# Proteome of Escherichia coli BW25113 lacking tmRNA (ssrA) versus wild type, both carrying pMW118

E. coli BW25113 lacking ssrA was compared with wild type. Both strains carried the empty plasmid pMW118 and were grown in LB to mid-log phase. ssrA encodes tmRNA, which frees ribosomes stalled on truncated mRNAs. The CP4-57 prophage integrated at ssrA can excise, and the study links ssrA loss to that excision.

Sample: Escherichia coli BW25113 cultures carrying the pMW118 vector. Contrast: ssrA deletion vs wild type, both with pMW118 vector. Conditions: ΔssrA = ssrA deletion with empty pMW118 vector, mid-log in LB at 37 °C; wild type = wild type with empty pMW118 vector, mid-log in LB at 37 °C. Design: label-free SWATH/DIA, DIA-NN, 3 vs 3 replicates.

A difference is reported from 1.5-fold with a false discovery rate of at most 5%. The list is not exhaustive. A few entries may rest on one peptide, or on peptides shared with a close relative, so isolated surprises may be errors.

Of 1884 proteins compared, 134 were higher and 46 lower in “ΔssrA” than in “wild type”.

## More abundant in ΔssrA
gene,name,fold_change,replicates_agreeing
zntR,HTH-type transcriptional regulator ZntR,11-fold,3/3
nmpC,Putative outer membrane porin protein NmpC,5-fold,3/3
gatD,Galactitol 1-phosphate 5-dehydrogenase,4.5-fold,3/3
pyrB,Aspartate carbamoyltransferase catalytic subunit,4.4-fold,3/3
glaH,Glutarate 2-hydroxylase,4.2-fold,3/3
astC,Succinylornithine transaminase,3.7-fold,3/3
pyrI,Aspartate carbamoyltransferase regulatory chain,3.6-fold,3/3
acs,Acetyl-coenzyme A synthetase,3.3-fold,3/3
fumC,Fumarate hydratase class II,3.2-fold,3/3
carA,Carbamoyl phosphate synthase small chain,2.9-fold,3/3
tnaA,Tryptophanase,2.6-fold,3/3
carB,Carbamoyl phosphate synthase large chain,2.6-fold,3/3
tnaB,Low affinity tryptophan permease,2.6-fold,3/3
mcrB,Type IV methyl-directed restriction enzyme EcoKMcrB subunit,2.4-fold,3/3
hspQ,Heat shock protein HspQ,2.4-fold,3/3
ydcI,Uncharacterized HTH-type transcriptional regulator YdcI,2.3-fold,3/3
rpoS,RNA polymerase sigma factor RpoS,2.3-fold,3/3
ydjL,Uncharacterized zinc-type alcohol dehydrogenase-like protein YdjL,2.2-fold,3/3
ycjF,UPF0283 membrane protein YcjF,2.2-fold,3/3
aceB,Malate synthase A,2.2-fold,3/3
sthA,Soluble pyridine nucleotide transhydrogenase,2.2-fold,3/3
ppsA,Phosphoenolpyruvate synthase,2.2-fold,3/3
fadB,Fatty acid oxidation complex subunit alpha,2.2-fold,3/3
wbbL,Rhamnosyltransferase WbbL,2.1-fold,3/3
gltA,Citrate synthase,2.1-fold,3/3
maa,Maltose O-acetyltransferase,2.1-fold,3/3
malI,Maltose regulon regulatory protein MalI,2.1-fold,2/2
ybaM,Uncharacterized protein YbaM,2.1-fold,3/3
gabD,Succinate-semialdehyde dehydrogenase [NADP(+)] GabD,2.1-fold,3/3
gabT,4-aminobutyrate aminotransferase GabT,2-fold,3/3
hpf,Ribosome hibernation promoting factor,2-fold,3/3
ydbK,Probable pyruvate-flavodoxin oxidoreductase,2-fold,3/3
ybeL,Uncharacterized protein YbeL,2-fold,3/3
lacA,Galactoside O-acetyltransferase,2-fold,3/3
rplL,Large ribosomal subunit protein bL12,2-fold,3/3
aceA,Isocitrate lyase,2-fold,3/3
insC1/insC2/insC3/…,Transposase InsC for insertion element IS2A,1.9-fold,3/3
srlE,PTS system glucitol/sorbitol-specific EIIB component,1.9-fold,3/3
acnA,Aconitate hydratase A,1.9-fold,3/3
fpr,Flavodoxin/ferredoxin--NADP reductase,1.9-fold,3/3
cstA,Peptide transporter CstA,1.9-fold,3/3
sodB,Superoxide dismutase [Fe],1.9-fold,3/3
lldP,L-lactate permease,1.9-fold,3/3
ghrA,Glyoxylate/hydroxypyruvate reductase A,1.9-fold,3/3
garD,Galactarate dehydratase (L-threo-forming),1.9-fold,3/3
yfdH,Prophage bactoprenol glucosyl transferase homolog,1.8-fold,3/3
dnaK,Chaperone protein DnaK,1.8-fold,3/3
yeaG,Serine/threonine kinase YeaG,1.8-fold,3/3
ynhG,"Probable L,D-transpeptidase YnhG",1.8-fold,2/2
yghU,Disulfide-bond oxidoreductase YghU,1.8-fold,3/3
putP,Sodium/proline symporter,1.8-fold,3/3
lacZ,Beta-galactosidase,1.8-fold,3/3
yffS,Uncharacterized protein YffS,1.8-fold,3/3
yeaC,Uncharacterized protein YeaC,1.8-fold,3/3
gloB,Hydroxyacylglutathione hydrolase GloB,1.8-fold,3/3
yfeY,Uncharacterized protein YfeY,1.8-fold,3/3
acnB,Aconitate hydratase B,1.8-fold,3/3
msrB,Peptide methionine sulfoxide reductase MsrB,1.8-fold,3/3
dadA,D-amino acid dehydrogenase,1.8-fold,3/3
rseB,Sigma-E factor regulatory protein RseB,1.8-fold,3/3
sdhA,Succinate dehydrogenase flavoprotein subunit,1.8-fold,3/3
trkG/clpB,Trk system potassium uptake protein TrkG,1.7-fold,3/3
garL,5-keto-4-deoxy-D-glucarate aldolase,1.7-fold,3/3
fumA,"Fumarate hydratase class I, aerobic",1.7-fold,3/3
dnaJ,Chaperone protein DnaJ,1.7-fold,3/3
aldA,Lactaldehyde dehydrogenase,1.7-fold,3/3
poxB,Pyruvate dehydrogenase [ubiquinone],1.7-fold,3/3
sdhB,Succinate dehydrogenase iron-sulfur subunit,1.7-fold,3/3
sucC,Succinate--CoA ligase [ADP-forming] subunit beta,1.7-fold,3/3
putA,Bifunctional protein PutA,1.7-fold,3/3
gatB,PTS system galactitol-specific EIIB component,1.7-fold,3/3
yagU,Inner membrane protein YagU,1.7-fold,3/3
mscL,Large-conductance mechanosensitive channel,1.7-fold,3/3
ygiM,Uncharacterized protein YgiM,1.7-fold,3/3
sdhD,Succinate dehydrogenase hydrophobic membrane anchor subunit,1.7-fold,3/3
yejG,Uncharacterized protein YejG,1.6-fold,3/3
clpB,Chaperone protein ClpB,1.6-fold,3/3
htpG,Chaperone protein HtpG,1.6-fold,3/3
mutM,Formamidopyrimidine-DNA glycosylase,1.6-fold,3/3
mglB,D-galactose/methyl-galactoside binding periplasmic protein MglB,1.6-fold,3/3
groES,Co-chaperonin GroES,1.6-fold,3/3
groEL,Chaperonin GroEL,1.6-fold,3/3
ibpA,Small heat shock protein IbpA,1.6-fold,3/3
hslO,33 kDa chaperonin,1.6-fold,3/3
mqo,Malate:quinone oxidoreductase,1.6-fold,3/3
mug,G/U mismatch-specific DNA glycosylase,1.6-fold,3/3
dadX,"Alanine racemase, catabolic",1.6-fold,3/3
ycjX,Ras-like GTPase YcjX,1.6-fold,3/3
fadA,3-ketoacyl-CoA thiolase FadA,1.6-fold,3/3
rpiB,Ribose-5-phosphate isomerase B,1.6-fold,3/3
yigI,Medium/long-chain acyl-CoA thioesterase YigI,1.6-fold,3/3
mdh,Malate dehydrogenase,1.6-fold,3/3
lpxC,UDP-3-O-acyl-N-acetylglucosamine deacetylase,1.6-fold,3/3
gatZ,"D-tagatose-1,6-bisphosphate aldolase subunit GatZ",1.6-fold,3/3
curA,NADPH-dependent curcumin reductase,1.6-fold,3/3
cysJ,Sulfite reductase [NADPH] flavoprotein alpha-component,1.6-fold,3/3
ybjQ,UPF0145 protein YbjQ,1.5-fold,3/3
cspD,Cold shock-like protein CspD,1.5-fold,3/3
maeB,NADP-dependent malic enzyme,1.5-fold,3/3
icd,Isocitrate dehydrogenase [NADP],1.5-fold,3/3
lsrF,"3-hydroxy-5-phosphonooxypentane-2,4-dione thiolase",1.5-fold,3/3
yobH,Uncharacterized protein YobH,1.5-fold,2/2
sucD,Succinate--CoA ligase [ADP-forming] subunit alpha,1.5-fold,3/3
degP,Periplasmic serine endoprotease DegP,1.5-fold,3/3
fadE,Acyl-coenzyme A dehydrogenase,1.5-fold,3/3
ytfJ,Uncharacterized protein YtfJ,1.5-fold,3/3
smrB,Ribosome rescue factor SmrB,1.5-fold,3/3
corC,Magnesium and cobalt efflux protein CorC,1.5-fold,3/3
dppA,Dipeptide-binding protein,1.5-fold,3/3
anmK,Anhydro-N-acetylmuramic acid kinase,1.5-fold,3/3
yecD,Isochorismatase family protein YecD,1.5-fold,3/3

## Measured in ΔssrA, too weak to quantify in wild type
gene,description,replicates_detected
flu,Antigen 43,3/3
rclB,Uncharacterized protein RclB,3/3
garP,Probable galactarate/D-glucarate transporter GarP,3/3
uspC,Universal stress protein C,3/3
yciU,Putative double-stranded DNA mimic protein YciU,3/3
hipB,Antitoxin HipB,3/3
rclA,Probable pyridine nucleotide-disulfide oxidoreductase RclA,3/3
ybdD,Uncharacterized protein YbdD,3/3
ytfB,Cell division protein YtfB,3/3
sbcC,Nuclease SbcCD subunit C,3/3
paaK,Phenylacetate-coenzyme A ligase,3/3
dinD,DNA damage-inducible protein D,3/3
puuE,4-aminobutyrate aminotransferase PuuE,3/3
uidA,Beta-glucuronidase,3/3
puuA,Gamma-glutamylputrescine synthetase PuuA,3/3
phoQ,Sensor protein PhoQ,3/3
yebV,Uncharacterized protein YebV,3/3
ynfC,UPF0257 lipoprotein YnfC,3/3
yjcH,Inner membrane protein YjcH,3/3
fadJ,Fatty acid oxidation complex subunit alpha,3/3
phoA,Alkaline phosphatase,3/3
sodC,Superoxide dismutase [Cu-Zn],3/3
ybgS,Uncharacterized protein YbgS,3/3

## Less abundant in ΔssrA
gene,description,fold_change,replicates_agreeing
narK,Nitrate/nitrite antiporter NarK,4.3-fold,3/3
narH/narY,Respiratory nitrate reductase 1 beta chain,4-fold,3/3
nirB,Nitrite reductase (NADH) large subunit,4-fold,3/3
tdcE,PFL-like enzyme TdcE,3.7-fold,3/3
narG,Respiratory nitrate reductase 1 alpha chain,3.6-fold,3/3
narJ,Nitrate reductase molybdenum cofactor assembly chaperone NarJ,3.4-fold,2/2
gadA/gadB,Glutamate decarboxylase alpha,3.4-fold,3/3
cpxP,Periplasmic protein CpxP,3.3-fold,2/2
gadC,Glutamate/gamma-aminobutyrate antiporter,3.1-fold,3/3
grcA,Autonomous glycyl radical cofactor,3-fold,3/3
nirD,Nitrite reductase (NADH) small subunit,2.9-fold,3/3
tdcB,L-threonine dehydratase catabolic TdcB,2.9-fold,3/3
fecA,Fe(3+) dicitrate transport protein FecA,2.6-fold,3/3
fimA,"Type-1 fimbrial protein, A chain",2.6-fold,3/3
tdcC,Threonine/serine transporter TdcC,2.4-fold,3/3
glpC,Anaerobic glycerol-3-phosphate dehydrogenase subunit C,2.4-fold,3/3
fecB,Fe(3+) dicitrate-binding periplasmic protein FecB,2.4-fold,3/3
focA,Formate channel FocA,2.1-fold,3/3
ubiT,Ubiquinone biosynthesis accessory factor UbiT,2-fold,3/3
ansB,L-asparaginase 2,2-fold,3/3
glpA,Anaerobic glycerol-3-phosphate dehydrogenase subunit A,1.9-fold,3/3
lamB,Maltoporin,1.9-fold,3/3
glpB,Anaerobic glycerol-3-phosphate dehydrogenase subunit B,1.9-fold,3/3
ilvC,Ketol-acid reductoisomerase (NADP(+)),1.8-fold,3/3
exbB,Biopolymer transport protein ExbB,1.8-fold,3/3
malK,Maltose/maltodextrin import ATP-binding protein MalK,1.8-fold,3/3
nupG,Nucleoside permease NupG,1.7-fold,3/3
pflB,Formate acetyltransferase 1,1.7-fold,3/3
nikA,Nickel-binding periplasmic protein,1.7-fold,3/3
pbpG,D-alanyl-D-alanine endopeptidase,1.6-fold,3/3
frmB,S-formylglutathione hydrolase FrmB,1.6-fold,3/3
dsdA,D-serine dehydratase,1.6-fold,3/3
hdeA,Acid stress chaperone HdeA,1.6-fold,3/3
exbD,Biopolymer transport protein ExbD,1.6-fold,3/3
waaL,O-antigen ligase,1.6-fold,3/3
rpmH,Large ribosomal subunit protein bL34,1.6-fold,3/3
slp,Outer membrane protein Slp,1.6-fold,3/3
hdeB,Acid stress chaperone HdeB,1.6-fold,3/3
deoA,Thymidine phosphorylase,1.6-fold,3/3
malQ,4-alpha-glucanotransferase,1.6-fold,3/3
malP,Maltodextrin phosphorylase,1.6-fold,3/3
rplW,Large ribosomal subunit protein uL23,1.6-fold,3/3
tsx,Nucleoside-specific channel-forming protein Tsx,1.5-fold,3/3
glpQ,"Glycerophosphodiester phosphodiesterase, periplasmic",1.5-fold,3/3
malE,Maltose/maltodextrin-binding periplasmic protein,1.5-fold,3/3
dmsA,Dimethyl sulfoxide reductase DmsA,1.5-fold,3/3

Pyrimidine synthesis enzymes (PyrB, PyrI, CarA, CarB) rise several-fold, along with RpoS, acetyl-CoA synthetase, malate synthase and citrate synthase, which suggests a shift toward a stationary-phase-like, carbon-scavenging state. Anaerobic respiration proteins, including the nitrate reductase subunits, NarK and nitrite reductase, fall, and these respond strongly to culture aeration. Antigen 43 (Flu) is phase-variable, so its detection only in the mutant may not reflect genotype.